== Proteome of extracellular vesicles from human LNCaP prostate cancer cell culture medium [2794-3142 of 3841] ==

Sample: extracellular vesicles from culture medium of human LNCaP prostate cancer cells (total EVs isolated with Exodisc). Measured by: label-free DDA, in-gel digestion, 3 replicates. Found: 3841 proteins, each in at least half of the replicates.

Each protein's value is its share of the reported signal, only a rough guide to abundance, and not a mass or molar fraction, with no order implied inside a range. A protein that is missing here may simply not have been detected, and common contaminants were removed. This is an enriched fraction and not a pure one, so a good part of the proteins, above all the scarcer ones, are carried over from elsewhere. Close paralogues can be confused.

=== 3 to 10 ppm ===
- A2ML1  usual location: secreted
- ABCB10  usual location: mitochondrion
- ABHD14A  usual location: cytoplasm and membrane
- ADISSP  usual location: secreted
- ANKRD17  usual location: cytoplasm and nucleus
- ANTXR2  usual location: cell membrane and endoplasmic reticulum
- APOBEC3C  usual location: nucleus and cytoplasm
- ARB2A  usual location: nucleus and cytoplasm
- ARFGEF2  usual location: cytoplasm and membrane
- ARID1A  usual location: nucleus
- ARIH2  usual location: nucleus and cytoplasm
- ARL8A  usual location: late endosome membrane and lysosome
- ATP2B1  usual location: cell membrane and basolateral cell membrane
- ATP6V0A2  usual location: cell membrane and endosome membrane
- ATRN  usual location: cell membrane and secreted
- ATRX  usual location: nucleus and chromosome
- BCL10  usual location: cytoplasm and perinuclear region
- BCL2L13  usual location: mitochondrion and nucleus
- BDH1  usual location: mitochondrion
- BMP1  usual location: Golgi and secreted
- BMS1  usual location: nucleus and nucleolus
- BOD1L1  usual location: chromosome
- BPNT2  usual location: Golgi
- C17orf75  usual location: Golgi and cytoplasmic vesicle
- C7orf25
- CAB39  usual location: cytoplasm
- CALCOCO2  usual location: cytoplasm and perinuclear region
- CAMSAP2  usual location: cytoplasm and cytoskeleton
- CAP2  usual location: cell membrane
- CCDC22  usual location: endosome and cytoplasm
- CCDC93  usual location: early endosome
- CCNY  usual location: cell membrane and nucleus
- CD151  usual location: cell membrane
- CDC123  usual location: cytoplasm
- CDC23
- CDC73  usual location: nucleus
- CDK7  usual location: nucleus and cytoplasm
- CELF1  usual location: nucleus and cytoplasm
- CELSR2  usual location: cell membrane
- CENPB  usual location: nucleus and chromosome
- CHD1L  usual location: nucleus and chromosome
- CHLSN  usual location: secreted
- CHM  usual location: cytoplasm and cytosol
- CHMP4B  usual location: cytoplasm and cytosol
- CIAO1  usual location: cytoplasm
- CIAPIN1  usual location: cytoplasm and nucleus
- CLINT1  usual location: cytoplasm and perinuclear region
- CLTA  usual location: cytoplasmic vesicle membrane and membrane
- CNOT10  usual location: cytoplasm and nucleus
- CNOT3  usual location: cytoplasm and nucleus
- CNPY3  usual location: endoplasmic reticulum
- CNTNAP1  usual location: membrane and cell junction
- COMMD7  usual location: cytoplasmic vesicle
- COMTD1  usual location: membrane
- COTL1  usual location: cytoplasm and cytoskeleton
- CRNKL1  usual location: nucleus
- CSNK1G3  usual location: cytoplasm
- CSNK2B  usual location: nucleus
- CTSB  usual location: lysosome and melanosome
- CWF19L1
- CYB5R2
- CYCS  usual location: mitochondrion
- CYP51A1  usual location: endoplasmic reticulum and microsome membrane
- DCAF6  usual location: nucleus
- DCTN2  usual location: cytoplasm and cytoskeleton
- DDI2  usual location: cytoplasm and cytosol
- DDRGK1  usual location: endoplasmic reticulum
- DDX27  usual location: nucleus and nucleolus
- DDX28  usual location: nucleus and mitochondrion
- DDX51  usual location: nucleus and nucleolus
- DDX52  usual location: nucleus and nucleolus
- DFFA  usual location: cytoplasm
- DIDO1  usual location: cytoplasm and nucleus
- DIMT1  usual location: nucleus and nucleoplasm
- DLGAP4  usual location: membrane
- DNAJC2  usual location: nucleus and cytoplasm
- DNM3  usual location: cytoplasm and cytoskeleton
- DPM1  usual location: endoplasmic reticulum
- DPP4  usual location: secreted and cell membrane
- DRAP1  usual location: nucleus
- DTD1  usual location: nucleus and cytoplasm
- EHHADH  usual location: peroxisome
- EIF4E2  usual location: cytoplasm and p-body
- EIF4G3
- ELMO3  usual location: cytoplasm
- EMC7  usual location: endoplasmic reticulum
- EMD  usual location: nucleus
- ENPP4  usual location: cell membrane
- EPB41  usual location: cytoplasm and cytoskeleton
- EPHB4  usual location: cell membrane
- ERCC6L  usual location: chromosome and centromere
- EXOC2  usual location: midbody and midbody ring
- EXOC7  usual location: cytoplasm and cytosol
- F8A1  usual location: cytoplasm and nucleus
- FHIP2A
- FIBP  usual location: nucleus and endomembrane system
- FKBP8  usual location: mitochondrion
- FMR1  usual location: cytoplasm and cytoplasmic ribonucleoprotein granule
- FNDC3A  usual location: Golgi
- FOCAD  usual location: cell junction and focal adhesion
- GAN  usual location: cytoplasm and cytoskeleton
- GCAT  usual location: mitochondrion and nucleus
- GDAP2
- GEMIN4  usual location: cytoplasm and nucleus
- GGA1  usual location: Golgi and endosome membrane
- GGCX  usual location: endoplasmic reticulum
- GGPS1  usual location: cytoplasm and perinuclear region
- GLYATL1
- GLYR1  usual location: nucleus and chromosome
- GNL2  usual location: nucleus and nucleolus
- GOLGA2  usual location: Golgi and endoplasmic reticulum
- GPT2
- GRB10  usual location: cytoplasm
- GRWD1  usual location: nucleus and nucleolus
- GSDME  usual location: cell membrane and cytoplasm
- GSE1
- GSK3A
- GTF2H2  usual location: nucleus
- GTF3C3  usual location: nucleus
- GUK1  usual location: photoreceptor inner segment and cytoplasm
- GULP1  usual location: cytoplasm
- H1-0  usual location: nucleus and chromosome
- HACL1  usual location: peroxisome
- HCCS  usual location: mitochondrion and membrane
- HDHD2
- HGS  usual location: cytoplasm and early endosome membrane
- HLTF  usual location: cytoplasm and nucleus
- HMGCL  usual location: mitochondrion and peroxisome
- HPRT1  usual location: cytoplasm
- IAH1
- ILVBL  usual location: endoplasmic reticulum
- IQGAP2
- IREB2  usual location: cytoplasm
- IRF6  usual location: nucleus and cytoplasm
- ISG15  usual location: cytoplasm and secreted
- KIAA2013  usual location: membrane
- KIF4A  usual location: nucleus and cytoplasm
- KLC2  usual location: cytoplasm and cytoskeleton
- KLKB1  usual location: secreted
- KRAS  usual location: cell membrane and endomembrane system
- KRI1
- LACTB  usual location: mitochondrion
- LANCL2  usual location: nucleus and cytoplasm
- LARP4  usual location: cytoplasm and stress granule
- LGMN  usual location: lysosome
- LIG1  usual location: nucleus
- LPCAT3  usual location: endoplasmic reticulum
- LRPAP1  usual location: rough endoplasmic reticulum lumen and endoplasmic reticulum
- LRRC20
- LRRC8A  usual location: cell membrane and lysosome
- MACROD1  usual location: nucleus
- MAGED1  usual location: cytoplasm and cell membrane
- MARK2  usual location: cell membrane and cytoplasm
- MCMBP  usual location: nucleus
- MELTF  usual location: cell membrane
- MFN2  usual location: mitochondrion
- MGAT5  usual location: Golgi and secreted
- MGME1  usual location: mitochondrion
- MIOS  usual location: lysosome
- MIPEP  usual location: mitochondrion
- MIX23
- MLYCD  usual location: cytoplasm and mitochondrion
- MMP11  usual location: secreted and extracellular space
- MORF4L2  usual location: nucleus
- MRM3  usual location: mitochondrion
- MRPL1  usual location: mitochondrion
- MRPL45  usual location: mitochondrion
- MRPL9  usual location: mitochondrion
- MRPS10  usual location: mitochondrion
- MRPS28  usual location: mitochondrion
- MRPS30  usual location: mitochondrion
- MSH2  usual location: nucleus and chromosome
- MT-ND5  usual location: mitochondrion
- MTARC2  usual location: mitochondrion and peroxisome
- MTMR6  usual location: cytoplasm and endoplasmic reticulum
- MTX3  usual location: mitochondrion
- MUC5B  usual location: secreted
- NCK1  usual location: cytoplasm and endoplasmic reticulum
- NCKIPSD  usual location: nucleus
- NDUFA4  usual location: mitochondrion
- NDUFA6  usual location: mitochondrion
- NDUFC2  usual location: mitochondrion
- NDUFS7  usual location: mitochondrion
- NECAP1  usual location: cytoplasmic vesicle and clathrin-coated vesicle membrane
- NECTIN2  usual location: cell membrane
- NEO1  usual location: cell membrane
- NFIC  usual location: nucleus
- NFXL1  usual location: membrane
- NLGN1  usual location: cell membrane and postsynaptic density
- NMT2  usual location: cytoplasm and membrane
- NOLC1  usual location: nucleus and nucleolus
- NPEPL1
- NPTN  usual location: cell membrane and postsynaptic density
- NSUN5  usual location: nucleus and nucleolus
- NT5DC3
- NUCB1  usual location: Golgi and cytoplasm
- OSBPL2  usual location: cytoplasm and cytosol
- OSTF1  usual location: cytoplasm
- OXSM  usual location: mitochondrion
- PABPN1  usual location: nucleus and cytoplasm
- PACS1  usual location: Golgi
- PALLD  usual location: cytoplasm and cytoskeleton
- PDAP1
- PELP1  usual location: nucleus and nucleolus
- PHKA1  usual location: cell membrane
- PI4KA  usual location: cytoplasm and cell membrane
- PIEZO1  usual location: endoplasmic reticulum and cell membrane
- PIGK  usual location: endoplasmic reticulum
- PIK3R1
- PIP4K2B  usual location: endoplasmic reticulum and cell membrane
- PKN1  usual location: cytoplasm and nucleus
- PKP4  usual location: cell junction and desmosome
- PLAT  usual location: secreted and extracellular space
- PLCG1  usual location: cell projection and lamellipodium
- PLPBP
- PLSCR1  usual location: cell membrane and nucleus
- PNO1  usual location: nucleus and nucleolus
- POLR1A  usual location: nucleus and nucleolus
- POLR1B  usual location: nucleus and nucleolus
- POLR1E  usual location: nucleus and nucleolus
- POLR2C  usual location: nucleus
- POMGNT2  usual location: endoplasmic reticulum
- PPIG  usual location: nucleus
- PPM1F
- PPP6R1  usual location: cytoplasm
- PREPL  usual location: cytoplasm and cytosol
- PRIM1
- PRKCA  usual location: cytoplasm and cell membrane
- PRORP  usual location: mitochondrion
- PSME3IP1  usual location: nucleus
- PWP1  usual location: nucleus and nucleolus
- QRICH1  usual location: nucleus and cytoplasm
- RAB3A  usual location: cytoplasm and cytosol
- RAB3B  usual location: cell membrane and Golgi
- RAB8B  usual location: cell membrane and cytoplasmic vesicle
- RABGAP1  usual location: cytoplasm and cytosol
- RABGGTA
- RABGGTB
- RABL3
- RAC3  usual location: cytoplasm and endomembrane system
- RANBP10  usual location: cytoplasm and cytosol
- RANBP3  usual location: cytoplasm and nucleus
- RB1  usual location: nucleus and cytoplasm
- RBM28  usual location: nucleus and nucleolus
- RBM8A  usual location: nucleus and cytoplasm
- RCC1L  usual location: mitochondrion
- RFC1  usual location: nucleus
- RFC2  usual location: nucleus
- RHPN2  usual location: cytoplasm and perinuclear region
- RPAP1  usual location: nucleus
- RPAP3
- RPL38  usual location: cytoplasm
- RPL7L1
- RPP38  usual location: nucleus and nucleolus
- RPS27L
- RRP1  usual location: nucleus and nucleolus
- RRS1  usual location: nucleus and nucleolus
- RUSF1  usual location: membrane
- SAP18  usual location: nucleus and cytoplasm
- SCO1  usual location: mitochondrion
- SCRN1  usual location: cytoplasm
- SEC62  usual location: endoplasmic reticulum
- SEL1L3  usual location: membrane
- SEPTIN10  usual location: cytoplasm and cytoskeleton
- SEPTIN6  usual location: cytoplasm and cytoskeleton
- SEPTIN8  usual location: cytoplasm and cytoskeleton
- SERPINA3  usual location: secreted
- SERPINB8  usual location: cytoplasm
- SFN  usual location: cytoplasm and nucleus
- SH3BGRL  usual location: cytoplasm and cytosol
- SIGMAR1  usual location: nucleus and cytoplasmic vesicle
- SIRT5  usual location: mitochondrion and cytoplasm
- SLC16A3  usual location: cell membrane and basolateral cell membrane
- SLC25A20  usual location: mitochondrion
- SLC25A22  usual location: mitochondrion
- SLC30A6  usual location: Golgi
- SLC35A2  usual location: endoplasmic reticulum and Golgi
- SLFN5
- SMAD2  usual location: cytoplasm and nucleus
- SMARCC2  usual location: nucleus
- SMARCD1  usual location: nucleus
- SMARCE1  usual location: nucleus
- SNRPB2  usual location: nucleus
- SNU13  usual location: nucleus and nucleolus
- SNX12  usual location: membrane
- SPRYD7
- SRPK1  usual location: cytoplasm and nucleus
- SRRM2  usual location: nucleus
- SSH3  usual location: cytoplasm and cytoskeleton
- STAMBP  usual location: nucleus and membrane
- STK10  usual location: cell membrane
- STK3  usual location: cytoplasm and nucleus
- STXBP1  usual location: cytoplasm and cytosol
- SUGT1  usual location: cytoplasm and nucleus
- SUN2  usual location: nucleus and endosome membrane
- TAX1BP1  usual location: cytoplasm and mitochondrion
- TBC1D5  usual location: endosome membrane and cytoplasmic vesicle
- TBCEL  usual location: cytoplasm and cytoskeleton
- TBPL1  usual location: cytoplasm and nucleus
- TFB2M  usual location: mitochondrion
- THOC1  usual location: nucleus and nucleoplasm
- THOC3  usual location: nucleus
- THUMPD3  usual location: cytoplasm
- TIGAR  usual location: cytoplasm and nucleus
- TM7SF2  usual location: microsome membrane and endoplasmic reticulum
- TM9SF1  usual location: lysosome and cytoplasmic vesicle
- TM9SF2  usual location: endosome membrane and Golgi
- TMEM192  usual location: lysosome and late endosome
- TMEM205  usual location: membrane
- TMOD3  usual location: cytoplasm and cytoskeleton
- TMX3  usual location: endoplasmic reticulum
- TMX4  usual location: nucleus and endoplasmic reticulum
- TNC  usual location: secreted and extracellular space
- TNS3  usual location: cell junction and focal adhesion
- TOM1L2
- TRAM1  usual location: endoplasmic reticulum
- TRAPPC5  usual location: Golgi and endoplasmic reticulum
- TRAPPC8  usual location: Golgi
- TRIP12  usual location: nucleus and nucleoplasm
- TTC38
- TTC9C
- TWNK  usual location: mitochondrion
- TXNRD2  usual location: mitochondrion
- TYK2
- UBE2J1  usual location: endoplasmic reticulum
- UBE2T  usual location: nucleus
- UBE2V2
- UBXN1  usual location: cytoplasm
- UGT2B17  usual location: endoplasmic reticulum
- USP19  usual location: endoplasmic reticulum
- USP4  usual location: cytoplasm and nucleus
- UTP14A  usual location: nucleus and nucleolus
- UTP15  usual location: nucleus and nucleolus
- UTP18  usual location: nucleus and nucleolus
- UTP6  usual location: nucleus and nucleolus
- VAC14  usual location: endosome membrane and microsome membrane
- VPS18  usual location: late endosome membrane and lysosome
- VPS33A  usual location: cytoplasmic vesicle and late endosome membrane
- VPS39  usual location: cytoplasm and lysosome
- VWA2  usual location: secreted
- WDR18  usual location: nucleus and nucleolus
- WDR4  usual location: nucleus and chromosome
- WDR44  usual location: cytoplasm and cytosol
- WTAP  usual location: nucleus and nucleoplasm
- XPNPEP3  usual location: mitochondrion and cytoplasm
- XPO4  usual location: cytoplasm and nucleus
- ZFYVE27  usual location: recycling endosome membrane and endoplasmic reticulum
- ZNF207  usual location: nucleus and chromosome
- ZNF638  usual location: nucleus